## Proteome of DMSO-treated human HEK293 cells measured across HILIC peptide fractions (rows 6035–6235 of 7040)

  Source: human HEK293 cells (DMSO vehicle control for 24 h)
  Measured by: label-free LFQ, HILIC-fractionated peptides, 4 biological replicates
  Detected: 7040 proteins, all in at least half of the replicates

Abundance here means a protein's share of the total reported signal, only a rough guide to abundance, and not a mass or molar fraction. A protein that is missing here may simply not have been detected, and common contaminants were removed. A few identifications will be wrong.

| symbol | abundance (ppm) | found in |
| --- | --- | --- |
| STXBP5 | 5.7 | 2/4 |
| ZNF800 | 5.7 | 3/4 |
| CASTOR2 | 5.7 | 2/4 |
| THUMPD2 | 5.7 | 3/4 |
| NGRN | 5.6 | 2/4 |
| STIL | 5.6 | 3/4 |
| GKAP1 | 5.6 | 3/4 |
| NR2F6 | 5.6 | 3/4 |
| NME6 | 5.6 | 2/4 |
| ZNF557 | 5.6 | 3/4 |
| SAR1B | 5.6 | 2/4 |
| GRN | 5.6 | 2/4 |
| PEX11B | 5.6 | 2/4 |
| NOPCHAP1 | 5.6 | 3/4 |
| BLTP1 | 5.6 | 2/4 |
| UBTD2 | 5.6 | 3/4 |
| ANKRD16 | 5.6 | 3/4 |
| PRDM15 | 5.6 | 3/4 |
| RANBP6 | 5.6 | 2/4 |
| LYSMD1 | 5.6 | 3/4 |
| ZNF668 | 5.6 | 3/4 |
| NEDD4 | 5.6 | 2/4 |
| DIS3L | 5.6 | 4/4 |
| CAMK1D | 5.6 | 4/4 |
| DGUOK | 5.6 | 3/4 |
| CASZ1 | 5.6 | 4/4 |
| HSD17B7 | 5.5 | 3/4 |
| FAM210B | 5.5 | 2/4 |
| FNIP1 | 5.5 | 3/4 |
| INPP1 | 5.5 | 3/4 |
| SCAPER | 5.5 | 2/4 |
| HOXD11 | 5.5 | 3/4 |
| LGR4 | 5.5 | 2/4 |
| HDAC5 | 5.5 | 2/4 |
| MFSD6 | 5.5 | 3/4 |
| RLIM | 5.5 | 4/4 |
| FAM171A2 | 5.5 | 4/4 |
| SIMC1 | 5.5 | 3/4 |
| ARL6 | 5.5 | 3/4 |
| SSH3 | 5.5 | 3/4 |
| GTF2A1 | 5.5 | 2/4 |
| RAB24 | 5.5 | 3/4 |
| TRAPPC13 | 5.5 | 2/4 |
| SDCCAG8 | 5.4 | 4/4 |
| STAT2 | 5.4 | 4/4 |
| ZNF865 | 5.4 | 3/4 |
| SMIM15 | 5.4 | 2/4 |
| IFT46 | 5.4 | 3/4 |
| CEP76 | 5.4 | 2/4 |
| VHL | 5.4 | 2/4 |
| STX10 | 5.4 | 4/4 |
| ATG4C | 5.4 | 2/4 |
| SMAD3 | 5.4 | 3/4 |
| NUS1 | 5.4 | 3/4 |
| FCSK | 5.4 | 2/4 |
| LRRC42 | 5.4 | 4/4 |
| DNAJC17 | 5.4 | 3/4 |
| POLG2 | 5.4 | 2/4 |
| NEMP1 | 5.4 | 3/4 |
| NEK1 | 5.3 | 4/4 |
| BCL11A | 5.3 | 2/4 |
| MAPKAP1 | 5.3 | 2/4 |
| FAM219B | 5.3 | 4/4 |
| METTL5 | 5.3 | 3/4 |
| FAM89A | 5.3 | 2/4 |
| CNNM4 | 5.3 | 2/4 |
| RAB22A | 5.3 | 3/4 |
| PABIR2 | 5.3 | 2/4 |
| IQGAP3 | 5.3 | 2/4 |
| SNX25 | 5.3 | 3/4 |
| ZNF264 | 5.3 | 4/4 |
| SH3PXD2A | 5.3 | 4/4 |
| GGCX | 5.3 | 3/4 |
| TAF5 | 5.3 | 3/4 |
| VIPAS39 | 5.3 | 3/4 |
| LETMD1 | 5.3 | 2/4 |
| DCBLD2 | 5.3 | 3/4 |
| NEO1 | 5.3 | 3/4 |
| CERS6 | 5.3 | 2/4 |
| PPL | 5.3 | 2/4 |
| FAM234A | 5.3 | 3/4 |
| KANSL2 | 5.2 | 3/4 |
| MGARP | 5.2 | 2/4 |
| XPR1 | 5.2 | 3/4 |
| TMEM258 | 5.2 | 2/4 |
| AMZ2 | 5.2 | 3/4 |
| APTX | 5.2 | 2/4 |
| TRIM36 | 5.2 | 2/4 |
| NUDT16 | 5.2 | 3/4 |
| C1orf43 | 5.2 | 3/4 |
| ATN1 | 5.2 | 2/4 |
| CD109 | 5.2 | 4/4 |
| SLC44A1 | 5.2 | 2/4 |
| SRR | 5.2 | 2/4 |
| RPGRIP1L | 5.2 | 2/4 |
| SIX1 | 5.2 | 2/4 |
| PAIP2B | 5.2 | 2/4 |
| MLYCD | 5.1 | 4/4 |
| LRRC14 | 5.1 | 3/4 |
| HPS6 | 5.1 | 3/4 |
| NR2C1 | 5.1 | 3/4 |
| CCDC90B | 5.1 | 2/4 |
| RRAS | 5.1 | 2/4 |
| SPDL1 | 5.1 | 4/4 |
| UBXN2B | 5.1 | 3/4 |
| RMI2 | 5.1 | 3/4 |
| NXT1 | 5.1 | 2/4 |
| VPS37A | 5.1 | 2/4 |
| DCAF12 | 5.1 | 3/4 |
| ACTMAP | 5.1 | 3/4 |
| GTPBP8 | 5.1 | 3/4 |
| RPP14 | 5.1 | 4/4 |
| KBTBD11 | 5.1 | 2/4 |
| FHIP1B | 5.1 | 4/4 |
| UBE2J2 | 5.1 | 2/4 |
| DHRS1 | 5.1 | 2/4 |
| TAX1BP1 | 5.1 | 4/4 |
| PITX1 | 5.1 | 4/4 |
| ACSM3 | 5.1 | 2/4 |
| COX16 | 5.1 | 2/4 |
| EBF3 | 5 | 2/4 |
| RAD54L2 | 5 | 3/4 |
| KCTD14 | 5 | 2/4 |
| NPTX1 | 5 | 3/4 |
| DNM3 | 5 | 2/4 |
| MTBP | 5 | 3/4 |
| HID1 | 5 | 2/4 |
| TRIM37 | 5 | 3/4 |
| ZER1 | 5 | 2/4 |
| PNPLA2 | 5 | 2/4 |
| MELK | 5 | 2/4 |
| DNAJC14 | 5 | 3/4 |
| NEK4 | 5 | 3/4 |
| TTL | 5 | 2/4 |
| CASP6 | 5 | 2/4 |
| UBAC2 | 4.9 | 3/4 |
| RUFY2 | 4.9 | 2/4 |
| MARF1 | 4.9 | 3/4 |
| DMXL2 | 4.9 | 3/4 |
| PUS7L | 4.9 | 4/4 |
| DNAJC5 | 4.9 | 2/4 |
| SIPA1L1 | 4.9 | 3/4 |
| DNAJB14 | 4.9 | 2/4 |
| SGO1 | 4.9 | 3/4 |
| MON1B | 4.9 | 2/4 |
| DYM | 4.9 | 3/4 |
| CEBPG | 4.9 | 2/4 |
| HLCS | 4.9 | 4/4 |
| ERCC4 | 4.9 | 3/4 |
| PPP1R13B | 4.8 | 2/4 |
| VAMP5 | 4.8 | 2/4 |
| PDSS1 | 4.8 | 3/4 |
| FHIP2B | 4.8 | 2/4 |
| WHAMM | 4.8 | 3/4 |
| QPRT | 4.8 | 2/4 |
| CPEB4 | 4.8 | 4/4 |
| MTMR6 | 4.8 | 4/4 |
| C2CD2 | 4.8 | 2/4 |
| CECR2 | 4.8 | 3/4 |
| CORO1A | 4.8 | 2/4 |
| NUFIP1 | 4.8 | 4/4 |
| TRIM2 | 4.8 | 2/4 |
| ERF | 4.8 | 3/4 |
| ZNF584 | 4.8 | 2/4 |
| ADIPOR1 | 4.8 | 2/4 |
| OTUD3 | 4.7 | 4/4 |
| WASHC3 | 4.7 | 3/4 |
| FLCN | 4.7 | 4/4 |
| RNF138 | 4.7 | 3/4 |
| PIMREG | 4.7 | 2/4 |
| ZNF480 | 4.7 | 2/4 |
| NET1 | 4.7 | 2/4 |
| NUDT8 | 4.7 | 2/4 |
| INPP5B | 4.7 | 2/4 |
| SHROOM3 | 4.7 | 3/4 |
| NMNAT1 | 4.7 | 2/4 |
| VPS41 | 4.7 | 3/4 |
| GABPB1 | 4.7 | 2/4 |
| NLRX1 | 4.7 | 2/4 |
| TARBP1 | 4.7 | 3/4 |
| DTNB | 4.7 | 2/4 |
| SESN1 | 4.7 | 2/4 |
| UST | 4.6 | 2/4 |
| WDR83 | 4.6 | 3/4 |
| CNN2 | 4.6 | 2/4 |
| ZNF770 | 4.6 | 2/4 |
| SCOC | 4.6 | 2/4 |
| FAM20B | 4.6 | 2/4 |
| IFIH1 | 4.6 | 2/4 |
| ATP2B3 | 4.6 | 2/4 |
| TRIT1 | 4.6 | 3/4 |
| LCOR | 4.6 | 3/4 |
| DIPK2A | 4.6 | 3/4 |
| MT-ATP8 | 4.6 | 2/4 |
| NFATC1 | 4.6 | 4/4 |
| CLK3 | 4.6 | 2/4 |
| TBC1D31 | 4.6 | 2/4 |
| MRNIP | 4.6 | 3/4 |
| MON1A | 4.6 | 2/4 |
| SNRNP48 | 4.6 | 2/4 |
| SLC1A4 | 4.6 | 2/4 |